**Arabidopsis thaliana Beta-ketoacyl-[acyl-carrier-protein] synthase III, chloroplastic (At1g62640)**

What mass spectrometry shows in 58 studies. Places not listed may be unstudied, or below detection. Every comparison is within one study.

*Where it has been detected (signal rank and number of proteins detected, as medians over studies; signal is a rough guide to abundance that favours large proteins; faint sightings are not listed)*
- dry seed; no. 260 of 2800 (1 study)
- seed; no. 470 of 1400 (3 studies, 350 to 570)
- root; no. 970 of 5700 (6 studies, 420 to 1400)
- rosette; no. 1000 of 3100 (4 studies, 890 to 1400)
- cultured cells; no. 1100 of 3500 (3 studies, 1000 to 1700)
- shoot; no. 1400 of 4400 (5 studies, 640 to 1500)
- seedling; no. 1300 of 4000 (19 studies, middle half 980 to 1600)
- whole plant; no. 1500 of 4600 (5 studies, 470 to 2000)
- leaf; no. 1200 of 2900 (10 studies, middle half 1000 to 1400)
- embryo; no. 1000 of 1900 (1 study)
- leaf epidermis; no. 1600 of 3700 (1 study)
- cell suspension culture; no. 1800 of 4800 (1 study)
- mature pollen; no. 1700 of 3700 (1 study)
- seedling (Arabidopsis thaliana with Actinacidiphila cocklensis); no. 1600 of 2400 (1 study)
- leaf epidermis (Arabidopsis thaliana with Fusarium graminearum); no. 2000 of 3600 (1 study)

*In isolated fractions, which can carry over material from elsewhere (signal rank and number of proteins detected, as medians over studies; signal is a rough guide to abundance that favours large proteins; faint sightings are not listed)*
- seed, monosomes; no. 440 of 6300 (1 study)
- seed, polysomes; no. 520 of 5300 (1 study)
- hypocotyl, cytosol; no. 580 of 2900 (1 study)
- cell suspension culture, soluble fraction; no. 1200 of 6000 (1 study)

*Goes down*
- seeds of Arabidopsis thaliana accession Cvi-0; imbibed (48 h) vs after-ripened seeds, monosomal fraction: 1.8-fold (n=3)
- 6-day-old Arabidopsis thaliana Col-0 seedlings; lincomycin vs untreated, in Col-0: 1.6-fold (n=3)